## Utp11 (Probable U3 small nucleolar RNA-associated protein 11), Mus musculus

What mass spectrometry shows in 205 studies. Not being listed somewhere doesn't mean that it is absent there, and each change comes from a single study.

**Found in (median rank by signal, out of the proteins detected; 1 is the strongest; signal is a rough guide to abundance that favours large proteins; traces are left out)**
* E0771 cells [no. 580 of 6000 (1 study)]
* γδT17 cells [no. 1200 of 6100 (1 study)]
* pancreatic cancer organoids [no. 1200 of 5100 (1 study)]
* activated splenocytes [no. 1200 of 5000 (1 study)]
* Th17 cells [no. 1400 of 6000 (1 study)]
* BMA3.1A7 cells [no. 1400 of 5500 (1 study)]
* hematopoietic progenitor cells [no. 1600 of 6600 (1 study)]
* lymph node T cells [no. 1700 of 7000 (1 study)]
* microglia [no. 1900 of 7000 (3 studies, 830 to 4900)]
* pluripotent stem cells [no. 1900 of 7000 (1 study)]
* J774A.1 cells [no. 1800 of 5900 (1 study)]
* N9 microglia [no. 1800 of 6300 (1 study)]
* Pfa1 cells [no. 1500 of 4100 (1 study)]
* spermatogonia [no. 1800 of 5900 (2 studies, 1200 to 2500)]
* spermatocytes [no. 2000 of 7000 (1 study)]
* T cells [no. 1900 of 6100 (3 studies, 1900 to 2400)]
* Hoxb8 progenitor cells [no. 1800 of 4800 (1 study)]
* immortalized bone marrow-derived macrophages [no. 1900 of 5100 (3 studies, 1800 to 1900)]
* marginal zone B cells [no. 1800 of 4900 (1 study)]
* splenic marginal zone B cells [no. 1800 of 4900 (1 study)]
* CD8+ T cells [no. 2100 of 6500 (14 studies, middle half 1800 to 2600)]
* BV-2 cells [no. 2100 of 6200 (3 studies, 1600 to 2400)]
* naive CD8+ T cells [no. 1900 of 4700 (2 studies, 1500 to 2300)]
* LLC cells [no. 2000 of 5500 (1 study)]
* CD4+ T cells [no. 2300 of 7100 (5 studies, 2000 to 3700)]
* Th2 cells [no. 2300 of 7200 (2 studies, 2000 to 2700)]
* RAW264.7 cells [no. 2100 of 5300 (3 studies, 2000 to 2600)]
* B16-F10 cells [no. 2500 of 7400 (1 study)]
* NSC-34 cells [no. 2300 of 6300 (1 study)]
* blood progenitor cells [no. 2600 of 8300 (1 study)]
* MH22a cells [no. 2300 of 6300 (1 study)]
* embryonic stem cells [no. 2100 of 5000 (20 studies, middle half 1800 to 2400)]
* B16 cells [no. 2300 of 5600 (1 study)]
* induced regulatory T cells [no. 1900 of 3800 (1 study)]
* fetal liver HSPCs [no. 1900 of 3800 (1 study)]
* CGR8 cells [no. 2500 of 6000 (1 study)]
* Neuro-2a cells [no. 2300 of 5200 (4 studies, 1100 to 3300)]
* gastruloids [no. 2300 of 5000 (1 study)]
* tenocytes [no. 2600 of 6200 (1 study)]
* T-cell blasts [no. 2100 of 4100 (1 study)]
* naive CD4+ T cells [no. 2200 of 4200 (2 studies, 2000 to 2300)]
* spleen B cells [no. 2600 of 5900 (2 studies)]
* preCFU-E bone marrow progenitors [no. 2300 of 4400 (1 study)]
* activated B cells [no. 3100 of 7800 (2 studies, 2400 to 3800)]
* embryonic fibroblasts [no. 2800 of 6400 (14 studies, middle half 2600 to 3700)]
* fibroblasts [no. 3100 of 7900 (1 study)]
* IMG microglial cells [no. 3100 of 7700 (2 studies, 2800 to 3400)]
* posterior presomitic mesoderm [no. 3100 of 7400 (1 study)]
* splenic red pulp macrophages [no. 2900 of 6400 (1 study)]
* head [no. 2700 of 5800 (1 study)]
* small cell lung cancer cells [no. 2800 of 5700 (1 study)]
* retinal progenitor cells [no. 2500 of 4700 (1 study)]
* embryo [no. 2800 of 5700 (1 study)]
* colon epithelium (Mus musculus with Citrobacter rodentium) [no. 2900 of 6300 (1 study)]
* NIH-3T3 cells [no. 2800 of 5700 (5 studies, 1700 to 3500)]
* peritoneal exudate cells [no. 2600 of 4700 (1 study)]
* lung adenocarcinoma cells [no. 2800 of 5500 (1 study)]
* cytotoxic T cells [no. 3100 of 6600 (5 studies, 2000 to 3100)]
* anterior presomitic mesoderm [no. 3300 of 7500 (1 study)]
* primary myoblasts [no. 2700 of 5000 (2 studies, 2100 to 3300)]
* ML-1 cells [no. 3200 of 7000 (1 study)]
* preMegE bone marrow progenitors [no. 2500 of 4200 (1 study)]
* somites [no. 3400 of 7500 (1 study)]
* peritoneal macrophages [no. 3200 of 6800 (1 study)]
* LM3 cells [no. 3000 of 5800 (1 study)]
* Ba/F3 cells [no. 2900 of 5300 (2 studies, 2800 to 3000)]
* natural killer cells [no. 2700 of 4600 (2 studies, 2600 to 2800)]
* Hepa 1-6 cells [no. 3500 of 7800 (1 study)]
* embryo head [no. 3500 of 7400 (1 study)]
* cortical neurons [no. 3400 of 7000 (2 studies, 3100 to 3700)]
* B cells [no. 3200 of 6000 (3 studies, 1400 to 4300)]
* forebrain excitatory neurons [no. 2800 of 4700 (1 study)]
* activated CD4+ T cells [no. 2800 of 4600 (2 studies, 2400 to 3300)]
* MutuDC cells [no. 3400 of 6400 (1 study)]
* glomeruli [no. 4200 of 9700 (1 study)]
* gastric epithelial cells [no. 2800 of 4400 (1 study)]
* CLU177 cells [no. 2700 of 4100 (1 study)]
* MEF cells [no. 3100 of 5100 (1 study)]
* immortalized macrophages [no. 3000 of 4900 (1 study)]
* colon epithelial cells [no. 3700 of 6800 (3 studies, 3200 to 4600)]
* intestinal organoids [no. 3300 of 5300 (2 studies, 2500 to 4100)]
* heart [no. 3200 of 4900 (1 study)]
* diaphragm [no. 3600 of 6100 (1 study)]
* spinal cord stem cell cultures [no. 3300 of 4900 (1 study)]
* neural stem cells [no. 3700 of 6000 (2 studies, 1800 to 5500)]
* cancer-associated fibroblasts [no. 3500 of 5500 (1 study)]
* lung tumor [no. 3500 of 5500 (1 study)]
* hepatocytes [no. 4000 of 7100 (2 studies, 3800 to 4200)]
* bone marrow-derived macrophages [no. 4200 of 7800 (1 study)]
* forearm bone [no. 3800 of 6400 (1 study)]
* epididymal white adipose tissue [no. 3300 of 4800 (1 study)]
* muscle stem cells [no. 3700 of 5900 (2 studies, 3200 to 4100)]
* testis [no. 4700 of 9600 (2 studies, 3600 to 5800)]
* pelvis [no. 3800 of 6100 (1 study)]
* C2C12 cells [no. 4200 of 7200 (1 study)]
* kidney glomerulus [no. 4800 of 8800 (1 study)]
* cultured microglia [no. 4300 of 7000 (1 study)]
* pancreatic cancer cells [no. 4300 of 7100 (1 study)]
* femur [no. 4100 of 6200 (1 study)]
* paw skin [no. 4300 of 6900 (2 studies, 4000 to 4600)]
* kidney [no. 4800 of 8700 (2 studies, 3300 to 6400)]
* AML cells [no. 3900 of 5600 (1 study)]
* liver [no. 4500 of 7400 (6 studies, 3400 to 5600)]
* proximal colon [no. 4100 of 5900 (1 study)]
* glomerulus [no. 4600 of 7400 (2 studies, 3900 to 5200)]
* thymus [no. 4700 of 7900 (2 studies, 4500 to 5000)]
* spleen [no. 4900 of 8200 (6 studies, 2400 to 6100)]
* hepatoma cells [no. 5000 of 8600 (1 study)]
* lung fibroblasts [no. 4800 of 7100 (1 study)]
* brain [no. 5500 of 9400 (3 studies, 3000 to 7100)]
* intestinal epithelial cells [no. 5000 of 7300 (1 study)]
* podocytes [no. 5100 of 7400 (1 study)]
* spinal cord macrophages [no. 5700 of 8400 (1 study)]

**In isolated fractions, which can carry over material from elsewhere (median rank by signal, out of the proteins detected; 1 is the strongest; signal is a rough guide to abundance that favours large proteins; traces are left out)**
* pluripotent stem cells, chromatin [no. 410 of 5600 (1 study)]
* embryonic stem cells, nucleus [no. 510 of 4900 (2 studies, 510 to 520)]
* embryonic stem cells, acid-extracted histones [no. 330 of 1200 (1 study)]
* embryonic stem cells, chromatin [no. 620 of 3700 (4 studies, 270 to 820)]
* embryonic stem cells, mitotic chromosomes [no. 630 of 3100 (1 study)]
* forebrain excitatory neurons, nucleus [no. 590 of 2100 (1 study)]
* C2C12 cells, nucleus [no. 1200 of 5800 (1 study)]
* hepatic stellate cells, membranes [no. 1100 of 3900 (1 study)]

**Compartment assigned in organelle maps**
* nucleus, non-chromatin [E14TG2a cells]

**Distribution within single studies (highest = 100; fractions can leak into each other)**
* blastocyst 100, morula 54, 8-cell embryo 37
* BV-2 cells 100, microglia 82, cultured microglia 13
* fractions of neural stem cells: nucleus 100, whole 40, cytosol 24

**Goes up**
* LPS + IL-4 stimulation vs naive — primary B cells from mouse lymph nodes, activated in culture — 3.1-fold (n=3)
* activated vs naive — primary B cells from mouse lymph nodes — 2.4-fold (n=3)
* LPS and IL-4 (24 h) vs naive — CD19+ B cells sorted from lymph nodes of adult C57BL/6 mice — 1.8-fold (n=3)
* TLR9 ligand added vs none, in wild-type B cells stimulated with anti-IgM and anti-CD40 — splenic CD23+ B cells from mice, purified and stimulated in vitro — 1.7-fold (n=4)
* TLR9 ligand added vs none, in Rock1 knockout B cells stimulated with anti-IgM and anti-CD40 — splenic CD23+ B cells from mice, purified and stimulated in vitro — 1.7-fold (n=4)
* anti-IgM (40 h) vs naive — B cells purified from lymph nodes of adult C57BL/6 mice — 1.6-fold (n=3)
* anti-IgM + anti-CD40 (40 h) vs naive — B cells purified from lymph nodes of adult C57BL/6 mice — 1.8-fold (n=3)
* anti-IgM + anti-CD40 + IL-4 (40 h) vs naive — B cells purified from lymph nodes of adult C57BL/6 mice — 1.7-fold (n=3)
* leukemia with homozygous mutant IL7R vs control pro/pre-B cells — sorted CD45-intermediate B220-intermediate IgM-negative pro- and pre-B cell precursors from bone marrow of mice — 1.5-fold (n=3)
* CD3/CD28 activation for 48 h vs non-stimulated, empty vector — primary CD4+ T cells from mice transduced with an empty vector — 1.6-fold (n=4)
* wild-type C. rodentium-attached cells (6 dpi) vs uninfected — EpCAM+ colonic epithelial cells sorted from distal colon of C57BL/6 mice — 1.3-fold (n=3)
* CRM12 C. rodentium-attached cells (6 dpi) vs uninfected — EpCAM+ colonic epithelial cells sorted from distal colon of C57BL/6 mice — 1.5-fold (n=3)
* CYLD-deficient vs wild-type, day 3 of reprogramming — mouse embryonic fibroblasts and early iPSC colonies during reprogramming with Yamanaka factors — 1.7-fold (n=3)
* CYLD-deficient vs wild-type, day 4 of reprogramming — mouse embryonic fibroblasts and early iPSC colonies during reprogramming with Yamanaka factors — 1.9-fold (n=3)
* day 3 vs day 0 of reprogramming, CYLD-deficient — mouse embryonic fibroblasts and early iPSC colonies during reprogramming with Yamanaka factors — 1.8-fold (n=3)
* Clpp knockout vs control, both with non-targeting siRNA — immortalized mouse embryonic fibroblasts — quantified only in CLPP KO (n=3)
* Lonp1 siRNA knockdown (48 h) vs non-targeting siRNA — immortalized mouse embryonic fibroblasts — quantified only in LONP1 KD (n=3)
* serum/LIF steady state vs 2iL ground state — mouse E14Tg2a embryonic stem cells — 1.7-fold (n=3)
* 2iL to serum/LIF for 3 days vs 2iL — mouse E14Tg2a embryonic stem cells — 1.7-fold (n=3)
* 2iL to serum/LIF for 7 days vs 2iL — mouse E14Tg2a embryonic stem cells — 1.5-fold (n=3)
* wild-type Citrobacter rodentium infection vs uninfected — intestinal epithelial cells isolated from the colon of mice — 1.6-fold (n=2)
* IgE and IL-33 vs untreated — cultured primary mouse mast cells — 2-fold (n=4)
* IL-4 and IL-33 vs untreated — cultured primary mouse mast cells — 2.3-fold (n=4)
* IgE, IL-4 and IL-33 vs untreated — cultured primary mouse mast cells — 1.7-fold (n=4)
* low arginine vs normal arginine medium, both with DMSO — mouse MBEC4 brain microvascular endothelial cells — 1.7-fold (n=3)
* low arginine vs normal arginine medium, both with GCN2iB — mouse MBEC4 brain microvascular endothelial cells — 1.8-fold (n=3)
* osmotic stress (sucrose 450 mosm/L, 24 h) vs control medium, both mock transfected — mouse embryonic fibroblast (MEF) cells — 1.7-fold (n=5)
* osmotic stress (sucrose 450 mosm/L, 24 h) vs control medium, both Bpgm knockdown — mouse embryonic fibroblast (MEF) cells — 1.7-fold (n=5)
* postnatal day 5 vs day 2 — oocytes isolated from mouse ovaries — 2.4-fold (n=6)
* postnatal day 15 vs day 10 — oocytes isolated from mouse ovaries — 2.4-fold (n=6)
* cerulein-induced acute pancreatitis vs sham — pancreas of mice — 1.5-fold (n=6)
* Pkp2 conditional knockout vs control — right ventricle of mice — 1.5-fold (n=5)

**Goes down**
* 24 h starvation vs untreated — cultured Kras-driven mouse cancer cells (PMXS vector control line) — 1.3-fold (n=3)
* C. rodentium-attached vs non-attached cells, wild-type infection at 6 dpi — EpCAM+ colonic epithelial cells sorted from distal colon of C57BL/6 mice — 2.2-fold (n=3)
* C. rodentium-attached vs non-attached cells, CRM12 infection at 6 dpi — EpCAM+ colonic epithelial cells sorted from distal colon of C57BL/6 mice — 1.4-fold (n=3)
* Lonp1 siRNA knockdown vs non-targeting siRNA, both in Clpp knockout cells — immortalized mouse embryonic fibroblasts — quantified only in CLPP KO (n=3)
* 2i + LIF medium vs serum + LIF medium — chromatin purified by SPACE from 46C mouse embryonic stem cells — 1.6-fold (n=2)
* Ctu1 knockout vs control, both DMSO — mouse EPP2 pancreatic cancer cells with doxycycline-induced Cas9 — 1.7-fold (n=5)
* Elp3 knockout vs control, both DMSO — mouse EPP2 pancreatic cancer cells with doxycycline-induced Cas9 — 1.7-fold (n=5)
* Ctu1 knockout vs control, both with 50 nM rapamycin — mouse EPP2 pancreatic cancer cells with doxycycline-induced Cas9 — 1.6-fold (n=5)
* day 4 neutrophils vs day 0 progenitors, control cells — neutrophils differentiated from mouse Hoxb8 cells for 4 days vs mouse Hoxb8 cell-derived progenitors, before differentiation — 5.5-fold (n=3)
* differentiated enterocyte-like state (Wnt inhibition with IWP-2) vs crypt-like state (Wnt stimulation with CHIR99021) — mini-gut organoids grown from mouse Lgr5+ intestinal stem cells in Matrigel — 2.6-fold (n=3)
* differentiated (Wnt inhibition, IWP-2) vs crypt-like (Wnt stimulation, CHIR99021) — mini-gut organoids grown in Matrigel from mouse Lgr5+ intestinal stem cells — 2.4-fold (n=3)
* 450 mOsm/l medium vs 350 mOsm/l control, both at 37 °C — quiescent primary lung fibroblasts from mice, grown to confluence in culture — 1.8-fold (n=2)
* 32 °C vs 37 °C, both in 350 mOsm/l medium — quiescent primary lung fibroblasts from mice, grown to confluence in culture — 1.4-fold (n=2)
* poly(I:C) (10 µg/ml, 24 h) vs untrained — macrophages differentiated in culture from mouse Hoxb8 progenitors with M-CSF — 2-fold (n=4)
* zygotene vs leptotene spermatocytes — sorted male germ cells from mouse testis — 1.7-fold (n=3)

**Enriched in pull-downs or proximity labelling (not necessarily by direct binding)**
* Mta2-GFP pull-down vs untagged control pull-down, both after Mbd3 deletion — anti-GFP pull-downs from nuclear extracts of mouse E14 embryonic stem cells — quantified only in Mta2 bait Mbd3 deleted (n=3, technical repeats)
* flow-sorted mitotic chromosomes vs mitotic lysate pellet — mitotic lysate pellet of metaphase-arrested mouse E14Tg2a embryonic stem cells — 5.2-fold (n=3)
* EU-labelled vs no-EU control, 6 h of NANOG degradation — EU-RNA click-chemistry pull-downs from mouse embryonic stem cells — 5.8-fold (n=3)

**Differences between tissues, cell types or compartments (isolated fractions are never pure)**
* nucleus vs whole cell input — mouse neural stem cells — 2.5-fold higher (n=4)
* nucleus vs cytosol — mouse neural stem cells — 4.2-fold higher (n=4)
* TIS vs parental cell lysate — Mus musculus T-cell blasts — quantified only in CD4 T cells (n=3)
* TIS vs parental cell lysate — Mus musculus T-cell blasts — quantified only in CD8 T cells (n=3)
* exosomes vs parental cell lysate — Mus musculus T-cell blasts — quantified only in CD8 T cells (n=3)